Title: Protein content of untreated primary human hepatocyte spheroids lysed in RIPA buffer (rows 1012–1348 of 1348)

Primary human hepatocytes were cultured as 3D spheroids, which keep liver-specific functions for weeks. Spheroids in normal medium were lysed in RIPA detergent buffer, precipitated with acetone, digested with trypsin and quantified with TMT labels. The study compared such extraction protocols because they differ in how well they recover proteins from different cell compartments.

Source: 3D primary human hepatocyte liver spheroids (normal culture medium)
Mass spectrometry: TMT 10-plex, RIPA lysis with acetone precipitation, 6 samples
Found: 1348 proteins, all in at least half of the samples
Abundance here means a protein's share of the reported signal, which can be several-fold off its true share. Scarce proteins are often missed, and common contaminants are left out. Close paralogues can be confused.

ALDH1A2 [O94788]  91 ppm, detected in 3 of 6
RAB5A [P20339]  90 ppm, detected in 3 of 6
DNPH1 [O43598]  90 ppm, detected in 3 of 6
GLO1 [Q04760]  90 ppm, detected in 3 of 6
BTF3 [P20290]  90 ppm, detected in 3 of 6
BSG [P35613]  89 ppm, detected in 3 of 6
SUOX [P51687]  89 ppm
GHITM [Q9H3K2]  89 ppm
SELENOO [Q9BVL4]  89 ppm, detected in 3 of 6
RPL38 [P63173]  88 ppm, detected in 3 of 6
GGT1 [P19440]  88 ppm, detected in 3 of 6
BAG2 [O95816]  88 ppm
ARPC5 [O15511]  87 ppm, detected in 3 of 6
KHDRBS1 [Q07666]  87 ppm, detected in 3 of 6
TAT [P17735]  87 ppm
AMT [P48728]  87 ppm, detected in 3 of 6
ATP5MF [P56134]  87 ppm, detected in 3 of 6
ACTR3 [P61158]  86 ppm, detected in 3 of 6
CLPX [O76031]  86 ppm
ADIRF [Q15847]  86 ppm
MYLK [Q15746]  86 ppm
CTSL [P07711]  86 ppm, detected in 3 of 6
CGN [Q9P2M7]  86 ppm
LRRC47 [Q8N1G4]  86 ppm, detected in 3 of 6
SEPTIN7 [Q16181]  85 ppm
EIF2S3 [P41091]  85 ppm
TARS2 [Q9BW92]  85 ppm
TRMT10C [Q7L0Y3]  85 ppm
AKR1C3 [P42330]  85 ppm, detected in 3 of 6
PSMA5 [P28066]  85 ppm
ABHD10 [Q9NUJ1]  85 ppm, detected in 3 of 6
STAU1 [O95793]  84 ppm, detected in 3 of 6
NDUFS8 [O00217]  84 ppm
RMDN3 [Q96TC7]  84 ppm
CYP4F2 [P78329]  84 ppm
EIF3I [Q13347]  83 ppm, detected in 3 of 6
OPLAH [O14841]  82 ppm
HNRNPUL1 [Q9BUJ2]  81 ppm
FKBP1A [P62942]  81 ppm
GYS2 [P54840]  81 ppm
A2M [P01023]  80 ppm
ATP5PF [P18859]  80 ppm
SARS1 [P49591]  80 ppm, detected in 3 of 6
ANGPTL3 [Q9Y5C1]  80 ppm, detected in 3 of 6
SNRPD3 [P62318]  79 ppm
PSMD14 [O00487]  79 ppm, detected in 3 of 6
GSTP1 [P09211]  79 ppm, detected in 3 of 6
SEC11A [P67812]  78 ppm, detected in 3 of 6
AP2M1 [Q96CW1]  78 ppm
LDHB [P07195]  78 ppm
EEF1A2 [Q05639]  77 ppm, detected in 3 of 6
ANGPTL8 [Q6UXH0]  77 ppm, detected in 3 of 6
ACBD5 [Q5T8D3]  77 ppm
ABLIM3 [O94929]  77 ppm
ACTR2 [P61160]  77 ppm
MMAB [Q96EY8]  77 ppm, detected in 3 of 6
IL18 [Q14116]  77 ppm
C8orf82 [Q6P1X6]  77 ppm
RMDN1 [Q96DB5]  77 ppm
TARDBP [Q13148]  76 ppm
VPS35 [Q96QK1]  76 ppm, detected in 3 of 6
CORO1B [Q9BR76]  76 ppm
DMGDH [Q9UI17]  76 ppm, detected in 3 of 6
HPGD [P15428]  75 ppm
PRPF8 [Q6P2Q9]  75 ppm
TM9SF3 [Q9HD45]  75 ppm
TSFM [P43897]  75 ppm
TYMP [P19971]  75 ppm
EIF4A3 [P38919]  75 ppm, detected in 3 of 6
GLRX [P35754]  74 ppm, detected in 3 of 6
HNRNPA0 [Q13151]  74 ppm, detected in 3 of 6
SEC14L2 [O76054]  74 ppm
PRODH2 [Q9UF12]  74 ppm
CSDE1 [O75534]  74 ppm, detected in 3 of 6
GSPT1 [P15170]  74 ppm, detected in 3 of 6
SRSF2 [Q01130]  73 ppm
ASGR2 [P07307]  73 ppm
PALM3 [A6NDB9]  73 ppm
PRPS2 [P11908]  72 ppm, detected in 3 of 6
IDI1 [Q13907]  72 ppm
PEPD [P12955]  72 ppm, detected in 3 of 6
CYP2D6 [P10635]  71 ppm, detected in 3 of 6
VASP [P50552]  71 ppm, detected in 3 of 6
ALAD [P13716]  71 ppm, detected in 3 of 6
SLC67A1 [Q96BI1]  70 ppm
PITRM1 [Q5JRX3]  69 ppm, detected in 3 of 6
PPL [O60437]  69 ppm, detected in 3 of 6
DENND2A [Q9ULE3]  69 ppm, detected in 3 of 6
MARCKS [P29966]  69 ppm
TPP1 [O14773]  69 ppm, detected in 3 of 6
NANS [Q9NR45]  69 ppm, detected in 3 of 6
RDX [P35241]  68 ppm, detected in 3 of 6
ASAH1 [Q13510]  67 ppm, detected in 3 of 6
TIMM8A [O60220]  67 ppm
TRIM28 [Q13263]  67 ppm
CRYAB [P02511]  66 ppm
HEBP1 [Q9NRV9]  66 ppm
RAB32 [Q13637]  66 ppm, detected in 3 of 6
SUB1 [P53999]  66 ppm
SPCS3 [P61009]  66 ppm
AIMP1 [Q12904]  66 ppm, detected in 3 of 6
DNPEP [Q9ULA0]  66 ppm, detected in 3 of 6
CNP [P09543]  65 ppm, detected in 3 of 6
SARS2 [Q9NP81]  65 ppm
ADK [P55263]  65 ppm, detected in 3 of 6
ALDOC [P09972]  64 ppm
EIF5 [P55010]  64 ppm, detected in 3 of 6
DNM1 [Q05193]  64 ppm, detected in 3 of 6
SEC62 [Q99442]  64 ppm, detected in 3 of 6
SEC24D [O94855]  64 ppm, detected in 3 of 6
HLA-B [P01889]  63 ppm
KNG1 [P01042]  62 ppm, detected in 3 of 6
APEH [P13798]  62 ppm, detected in 3 of 6
CTH [P32929]  62 ppm
SFN [P31947]  60 ppm
SHTN1 [A0MZ66]  60 ppm, detected in 3 of 6
PPP1CA [P62136]  60 ppm, detected in 3 of 6
EIF4B [P23588]  60 ppm, detected in 3 of 6
GLYCTK [Q8IVS8]  59 ppm
UBE2D3 [P61077]  59 ppm, detected in 3 of 6
NAPA [P54920]  59 ppm, detected in 3 of 6
HNRNPA3 [P51991]  59 ppm, detected in 3 of 6
SCAMP2 [O15127]  59 ppm, detected in 3 of 6
GGT2P [P36268]  58 ppm, detected in 3 of 6
CDK5RAP3 [Q96JB5]  58 ppm, detected in 3 of 6
INF2 [Q27J81]  58 ppm
APOOL [Q6UXV4]  58 ppm
CLUH [O75153]  58 ppm
RGN [Q15493]  57 ppm
NUP205 [Q92621]  57 ppm, detected in 3 of 6
TMEM214 [Q6NUQ4]  57 ppm, detected in 3 of 6
RTCB [Q9Y3I0]  57 ppm, detected in 3 of 6
ILK [Q13418]  57 ppm, detected in 3 of 6
F13A1 [P00488]  55 ppm
ABCE1 [P61221]  55 ppm
CD151 [P48509]  54 ppm, detected in 3 of 6
RPL27A [P46776]  54 ppm, detected in 3 of 6
DPM3 [Q9P2X0]  54 ppm
GGH [Q92820]  54 ppm, detected in 3 of 6
APOH [P02749]  54 ppm, detected in 3 of 6
SF3B1 [O75533]  53 ppm, detected in 3 of 6
DYNC1I2 [Q13409]  53 ppm, detected in 3 of 6
ABCC6 [O95255]  53 ppm, detected in 3 of 6
CAPNS1 [P04632]  52 ppm, detected in 3 of 6
EBP [Q15125]  52 ppm, detected in 3 of 6
M6PR [P20645]  52 ppm, detected in 3 of 6
DARS2 [Q6PI48]  52 ppm, detected in 3 of 6
NDUFV2 [P19404]  51 ppm
FAM3C [Q92520]  51 ppm, detected in 3 of 6
PRSS23 [O95084]  51 ppm, detected in 3 of 6
SCYL1 [Q96KG9]  51 ppm
HSD3B7 [Q9H2F3]  50 ppm
TMEM205 [Q6UW68]  50 ppm
LPCAT3 [Q6P1A2]  50 ppm, detected in 3 of 6
SERBP1 [Q8NC51]  50 ppm
H2AZ2 [Q71UI9]  50 ppm, detected in 3 of 6
SIGMAR1 [Q99720]  49 ppm, detected in 3 of 6
TPP2 [P29144]  49 ppm, detected in 3 of 6
PTGES2 [Q9H7Z7]  49 ppm, detected in 3 of 6
CYB5B [O43169]  49 ppm
ALG5 [Q9Y673]  48 ppm
EIF3F [O00303]  48 ppm, detected in 3 of 6
GCSH [P23434]  48 ppm, detected in 3 of 6
ITGA6 [P23229]  48 ppm, detected in 3 of 6
ARF6 [P62330]  48 ppm
PFKL [P17858]  48 ppm, detected in 3 of 6
TUBB4A [P04350]  47 ppm, detected in 3 of 6
NLRX1 [Q86UT6]  47 ppm, detected in 3 of 6
ABCA6 [Q8N139]  47 ppm, detected in 3 of 6
THBS1 [P07996]  47 ppm, detected in 3 of 6
GALT [P07902]  47 ppm, detected in 3 of 6
CFI [P05156]  46 ppm, detected in 3 of 6
PEF1 [Q9UBV8]  46 ppm, detected in 3 of 6
COQ5 [Q5HYK3]  46 ppm, detected in 3 of 6
RTN3 [O95197]  46 ppm, detected in 3 of 6
KARS1 [Q15046]  45 ppm, detected in 3 of 6
ARPC2 [O15144]  45 ppm, detected in 3 of 6
PAFAH1B1 [P43034]  44 ppm, detected in 3 of 6
PFKP [Q01813]  44 ppm, detected in 3 of 6
AGPAT3 [Q9NRZ7]  44 ppm, detected in 3 of 6
EIF4G2 [P78344]  43 ppm, detected in 3 of 6
SGPL1 [O95470]  43 ppm, detected in 3 of 6
ARF5 [P84085]  43 ppm
FDFT1 [P37268]  42 ppm
ARL8A [Q96BM9]  42 ppm, detected in 3 of 6
EDF1 [O60869]  42 ppm, detected in 3 of 6
YBX1 [P67809]  42 ppm, detected in 3 of 6
ATP6V1B2 [P21281]  40 ppm, detected in 3 of 6
ZYX [Q15942]  40 ppm, detected in 3 of 6
TMOD3 [Q9NYL9]  40 ppm, detected in 3 of 6
YWHAB [P31946]  40 ppm
HDHD3 [Q9BSH5]  39 ppm, detected in 3 of 6
SRRT [Q9BXP5]  39 ppm, detected in 3 of 6
MAT2A [P31153]  39 ppm, detected in 3 of 6
THRAP3 [Q9Y2W1]  39 ppm
MIA2 [Q96PC5]  39 ppm, detected in 3 of 6
CPOX [P36551]  39 ppm, detected in 3 of 6
SEC63 [Q9UGP8]  39 ppm, detected in 3 of 6
ARL6IP1 [Q15041]  38 ppm, detected in 3 of 6
TMEM120A [Q9BXJ8]  38 ppm
RPS26 [P62854]  37 ppm, detected in 3 of 6
ITGA1 [P56199]  37 ppm, detected in 3 of 6
CD47 [Q08722]  37 ppm, detected in 3 of 6
DIAPH1 [O60610]  37 ppm, detected in 3 of 6
PPP2CB [P62714]  36 ppm, detected in 3 of 6
DPM1 [O60762]  36 ppm, detected in 3 of 6
ATP13A1 [Q9HD20]  36 ppm, detected in 3 of 6
SEC23B [Q15437]  36 ppm
AP1M1 [Q9BXS5]  36 ppm, detected in 3 of 6
ADHFE1 [Q8IWW8]  35 ppm, detected in 3 of 6
SORBS1 [Q9BX66]  35 ppm
DPP3 [Q9NY33]  35 ppm, detected in 3 of 6
CAST [P20810]  35 ppm, detected in 3 of 6
GRN [P28799]  34 ppm
AP2A2 [O94973]  34 ppm, detected in 3 of 6
TFRC [P02786]  34 ppm
ITPR2 [Q14571]  34 ppm
PNPT1 [Q8TCS8]  33 ppm
GLUD2 [P49448]  33 ppm, detected in 3 of 6
RPS27L [Q71UM5]  33 ppm, detected in 3 of 6
TBCA [O75347]  33 ppm, detected in 3 of 6
STIM1 [Q13586]  33 ppm, detected in 3 of 6
RALY [Q9UKM9]  33 ppm, detected in 3 of 6
RAB17 [Q9H0T7]  33 ppm, detected in 3 of 6
SPATS2L [Q9NUQ6]  32 ppm, detected in 3 of 6
ACSL6 [Q9UKU0]  32 ppm
FAF2 [Q96CS3]  31 ppm, detected in 3 of 6
PON2 [Q15165]  31 ppm, detected in 3 of 6
MGAT1 [P26572]  31 ppm, detected in 3 of 6
MMAA [Q8IVH4]  31 ppm
CORO1C [Q9ULV4]  30 ppm
C5 [P01031]  30 ppm, detected in 3 of 6
GNG12 [Q9UBI6]  30 ppm, detected in 3 of 6
DHX15 [O43143]  30 ppm, detected in 3 of 6
SURF4 [O15260]  29 ppm, detected in 3 of 6
NOP58 [Q9Y2X3]  29 ppm, detected in 3 of 6
DNAJA3 [Q96EY1]  29 ppm, detected in 3 of 6
PSMD4 [P55036]  29 ppm, detected in 3 of 6
GNAQ [P50148]  28 ppm, detected in 3 of 6
ACSL4 [O60488]  28 ppm, detected in 3 of 6
ILF3 [Q12906]  28 ppm
HAL [P42357]  28 ppm, detected in 3 of 6
TNPO1 [Q92973]  28 ppm, detected in 3 of 6
NSF [P46459]  27 ppm, detected in 3 of 6
UGT2B17 [O75795]  27 ppm, detected in 3 of 6
GNB4 [Q9HAV0]  27 ppm, detected in 3 of 6
SPP1 [P10451]  27 ppm, detected in 3 of 6
MVK [Q03426]  26 ppm, detected in 3 of 6
GMFB [P60983]  26 ppm, detected in 3 of 6
MYO6 [Q9UM54]  26 ppm
COASY [Q13057]  26 ppm, detected in 3 of 6
NMT1 [P30419]  25 ppm, detected in 3 of 6
ANP32A [P39687]  25 ppm, detected in 3 of 6
UBE2N [P61088]  24 ppm, detected in 3 of 6
HNRNPH1 [P31943]  24 ppm, detected in 3 of 6
HPR [P00739]  24 ppm, detected in 3 of 6
PABPC4 [Q13310]  24 ppm, detected in 3 of 6
PSMB2 [P49721]  23 ppm, detected in 3 of 6
TAPBP [O15533]  23 ppm, detected in 3 of 6
TGFBI [Q15582]  23 ppm, detected in 3 of 6
DDRGK1 [Q96HY6]  23 ppm, detected in 3 of 6
RAB35 [Q15286]  22 ppm, detected in 3 of 6
CCAR2 [Q8N163]  22 ppm, detected in 3 of 6
PTDSS1 [P48651]  22 ppm, detected in 3 of 6
PDXDC1 [Q6P996]  22 ppm, detected in 3 of 6
CYP2C19 [P33261]  22 ppm, detected in 3 of 6
IDE [P14735]  21 ppm, detected in 3 of 6
DDI2 [Q5TDH0]  21 ppm, detected in 3 of 6
CYP2C18 [P33260]  21 ppm, detected in 3 of 6
SPTBN2 [O15020]  21 ppm, detected in 3 of 6
C9 [P02748]  21 ppm, detected in 3 of 6
AMBP [P02760]  20 ppm
SRP68 [Q9UHB9]  20 ppm, detected in 3 of 6
EIF3K [Q9UBQ5]  20 ppm, detected in 3 of 6
USP14 [P54578]  20 ppm, detected in 3 of 6
NCLN [Q969V3]  20 ppm, detected in 3 of 6
MTA2 [O94776]  20 ppm, detected in 3 of 6
HP1BP3 [Q5SSJ5]  20 ppm, detected in 3 of 6
PDHX [O00330]  20 ppm
RAB43 [Q86YS6]  19 ppm, detected in 3 of 6
RAP1A [P62834]  19 ppm, detected in 3 of 6
MYBBP1A [Q9BQG0]  18 ppm, detected in 3 of 6
TWF2 [Q6IBS0]  18 ppm, detected in 3 of 6
CRK [P46108]  18 ppm, detected in 3 of 6
SPP2 [Q13103]  17 ppm, detected in 3 of 6
RRAS [P10301]  17 ppm, detected in 3 of 6
CSNK2A1 [P68400]  16 ppm, detected in 3 of 6
PEX14 [O75381]  15 ppm, detected in 3 of 6
TXNDC12 [O95881]  15 ppm, detected in 3 of 6
U2AF1 [Q01081]  15 ppm, detected in 3 of 6
RAB5B [P61020]  15 ppm, detected in 3 of 6
PAFAH1B2 [P68402]  15 ppm, detected in 3 of 6
ACTR1A [P61163]  15 ppm, detected in 3 of 6
COQ8A [Q8NI60]  14 ppm, detected in 3 of 6
GSTT1 [P30711]  14 ppm, detected in 3 of 6
NDUFA11 [Q86Y39]  14 ppm, detected in 3 of 6
GCLC [P48506]  14 ppm, detected in 3 of 6
SFXN2 [Q96NB2]  13 ppm, detected in 3 of 6
LYN [P07948]  13 ppm, detected in 3 of 6
PCYT1A [P49585]  12 ppm, detected in 3 of 6
MAT2B [Q9NZL9]  12 ppm, detected in 3 of 6
RUVBL1 [Q9Y265]  12 ppm, detected in 3 of 6
PDXK [O00764]  12 ppm, detected in 3 of 6
HNRNPF [P52597]  12 ppm, detected in 3 of 6
FKBP5 [Q13451]  12 ppm, detected in 3 of 6
PICALM [Q13492]  12 ppm, detected in 3 of 6
VNN1 [O95497]  12 ppm, detected in 3 of 6
SERPINC1 [P01008]  11 ppm, detected in 3 of 6
HNRNPAB [Q99729]  11 ppm, detected in 3 of 6
PSMB3 [P49720]  11 ppm, detected in 3 of 6
SNX3 [O60493]  11 ppm, detected in 3 of 6
NAPRT [Q6XQN6]  11 ppm, detected in 3 of 6
HBA1 [P69905]  11 ppm, detected in 3 of 6
NARS1 [O43776]  11 ppm, detected in 3 of 6
SEC24A [O95486]  9.7 ppm, detected in 3 of 6
RAP2C [Q9Y3L5]  9.7 ppm, detected in 3 of 6
PDZK1P1 [A8MUH7]  9.7 ppm, detected in 3 of 6
ARPC5L [Q9BPX5]  9.6 ppm, detected in 3 of 6
PPP2CA [P67775]  9.4 ppm, detected in 3 of 6
THNSL1 [Q8IYQ7]  9.3 ppm, detected in 3 of 6
RANBP2 [P49792]  9.2 ppm, detected in 3 of 6
NPTN [Q9Y639]  8.7 ppm, detected in 3 of 6
NSFL1C [Q9UNZ2]  8.5 ppm, detected in 3 of 6
ACACA [Q13085]  8.4 ppm, detected in 3 of 6
SCFD1 [Q8WVM8]  8 ppm, detected in 3 of 6
EPPK1 [P58107]  7.7 ppm, detected in 3 of 6
RAB3C [Q96E17]  7.7 ppm, detected in 3 of 6
RP1 [P56715]  7.5 ppm, detected in 3 of 6
TUBA3D [P0DPH8]  7.3 ppm, detected in 3 of 6
DUSP3 [P51452]  7.1 ppm, detected in 3 of 6
HBZ [P02008]  7 ppm, detected in 3 of 6
NAP1L1 [P55209]  6 ppm, detected in 3 of 6
NPEPPS [P55786]  5.7 ppm, detected in 3 of 6
HNRNPR [O43390]  5.5 ppm, detected in 3 of 6
PRPSAP1 [Q14558]  5.3 ppm, detected in 3 of 6
CFH [P08603]  5.2 ppm, detected in 3 of 6
PPIE [Q9UNP9]  4.4 ppm, detected in 3 of 6